**Peptidyl-prolyl cis-trans isomerase A (PPIA), Sus scrofa [P62936]**

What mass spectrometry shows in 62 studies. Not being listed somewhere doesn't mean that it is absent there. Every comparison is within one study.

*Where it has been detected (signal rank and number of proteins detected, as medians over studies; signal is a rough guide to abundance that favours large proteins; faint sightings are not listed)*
- pancreatic ductal organoids [rank 11 of 8300 (1 study)]
- lung [rank 11 of 4600 (1 study)]
- IPEC-J2 cells (Sus scrofa with Salmonella enterica) [rank 9 of 2100 (1 study)]
- pancreas [rank 16 of 6500 (2 studies, 10 to 23)]
- peripheral blood mononuclear cells [rank 12 of 2800 (1 study)]
- monocyte-derived macrophages (Sus scrofa with Suid alphaherpesvirus 1) [rank 4 of 200 (1 study)]
- lung [rank 19 of 4200 (2 studies, 9 to 29)]
- IPEC-J2 cells [rank 17 of 2000 (1 study)]
- cerebral cortex [rank 33 of 4600 (1 study)]
- caudate nucleus [rank 38 of 5100 (1 study)]
- muscle satellite cells [rank 28 of 2700 (1 study)]
- jejunum (Sus scrofa domesticus with Porcine epidemic diarrhea virus) [rank 22 of 1300 (1 study)]
- airway leukocytes [rank 31 of 2400 (1 study)]
- lung lower lobe [rank 40 of 3200 (1 study)]
- adenohypophysis [rank 38 of 2600 (1 study)]
- jejunum [rank 28 of 1300 (1 study)]
- lung upper lobe [rank 45 of 2900 (1 study)]
- bladder urothelium [rank 20 of 490 (1 study)]
- liver [rank 58 of 3700 (2 studies, 7 to 110)]
- monocyte-derived macrophages (Sus scrofa with African swine fever virus) [rank 22 of 420 (2 studies, 8 to 37)]
- WSL cells [rank 67 of 3300 (2 studies, 13 to 120)]
- longissimus dorsi muscle [rank 100 of 5100 (1 study)]
- endometrium [rank 110 of 5100 (1 study)]
- left atrium [rank 120 of 5200 (1 study)]
- WSL-R cells [rank 35 of 390 (1 study)]
- articular cartilage [rank 41 of 520 (1 study)]
- retina [rank 45 of 610 (3 studies, 30 to 48)]
- Sertoli cells [rank 15 of 59 (1 study)]
- breast [rank 95 of 2200 (1 study)]
- right atrium [rank 150 of 5200 (1 study)]
- stomach pylorus [rank 120 of 3000 (1 study)]
- duodenum [rank 130 of 3500 (1 study)]
- monocyte-derived macrophages [rank 39 of 270 (2 studies, 4 to 74)]
- cerebral cortex [rank 16 of 44 (1 study)]
- right ventricle [rank 170 of 5000 (1 study)]
- artery [rank 110 of 2100 (1 study)]
- left ventricle [rank 180 of 5000 (1 study)]
- anterior pituitary cells [rank 220 of 6400 (1 study)]
- oocytes [rank 120 of 1700 (1 study)]
- skeletal muscle (upper arm) [rank 120 of 1600 (1 study)]
- skeletal muscle [rank 130 of 1800 (4 studies, 110 to 150)]
- small intestine submucosa [rank 120 of 1300 (1 study)]
- skeletal muscle (thigh) [rank 140 of 1700 (1 study)]
- vocal fold [rank 130 of 1600 (1 study)]
- heart [rank 150 of 1700 (3 studies, 110 to 330)]
- granulosa cells [rank 220 of 3700 (2 studies, 100 to 350)]
- proximal colon [rank 220 of 3500 (1 study)]
- heart [rank 140 of 1400 (1 study)]
- liver [rank 160 of 1500 (1 study)]
- ileum [rank 240 of 3300 (1 study)]
- biceps femoris muscle [rank 130 of 910 (1 study)]
- mandibular alveolar bone [rank 92 of 400 (1 study)]
- triceps brachii muscle [rank 150 of 950 (1 study)]
- heart left ventricle [rank 250 of 2400 (2 studies, 220 to 280)]
- cecum [rank 320 of 3500 (1 study)]
- maxillary alveolar bone [rank 110 of 430 (1 study)]
- glomerulus [rank 210 of 1400 (1 study)]
- blood plasma [rank 200 of 1000 (1 study)]
- distal colon [rank 370 of 3200 (1 study)]
- skeletal muscle [rank 190 of 780 (1 study)]
- kidney [rank 400 of 3300 (1 study)]
- jejunum [rank 410 of 3500 (1 study)]
- sperm [rank 300 of 1800 (1 study)]
- stomach fundus [rank 580 of 2400 (1 study)]
- fermented sausage (Sus scrofa with Lactococcus lactis) [rank 530 of 1900 (1 study)]
- sperm [rank 500 of 1700 (1 study)]
- cerebrospinal fluid [rank 370 of 740 (1 study)]

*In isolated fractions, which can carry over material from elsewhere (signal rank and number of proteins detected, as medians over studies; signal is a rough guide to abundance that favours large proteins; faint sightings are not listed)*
- kidney, cytosol [rank 34 of 1600 (1 study)]
- seminal plasma, extracellular vesicles [rank 34 of 1500 (4 studies, 26 to 220)]
- liver, cytosol [rank 55 of 1300 (1 study)]
- gastric parietal cells, stimulation-associated vesicles [rank 84 of 2400 (1 study)]
- liver, microsomes [rank 62 of 1000 (2 studies, 48 to 76)]
- oviductal fluid, extracellular vesicles [rank 29 of 180 (1 study)]
- artery, decellularized extracellular matrix [rank 110 of 2400 (1 study)]
- gastric parietal cells, tubulovesicles [rank 110 of 2400 (1 study)]
- stomach, decellularized extracellular matrix [rank 76 of 310 (1 study)]
- small intestine, extracellular matrix [rank 170 of 700 (1 study)]
- liver, microsomes [rank 260 of 1600 (1 study)]
- small intestine, decellularized extracellular matrix [rank 220 of 730 (1 study)]
- breast, decellularized extracellular matrix [rank 340 of 1300 (1 study)]

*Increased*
- heart of domestic pigs; GHR knockout vs wild type: 1.5x (n=8)
- liver microsomes of Göttingen minipigs; postnatal day 3 vs adult: 1.6x (n=4)
- liver microsomes of Göttingen minipigs; postnatal day 1 vs adult: 1.6x (n=4)
- exudate from pork longissimus lumborum muscle, peptides below 10 kDa; storage at 25 C for 15 hours vs fresh: 4.4x (n=3)
- skeletal muscle (tibialis cranialis) of 3.5-month-old pigs; Duchenne muscular dystrophy model (DMD exon 52 deletion) vs wild type: 2.4x (n=3)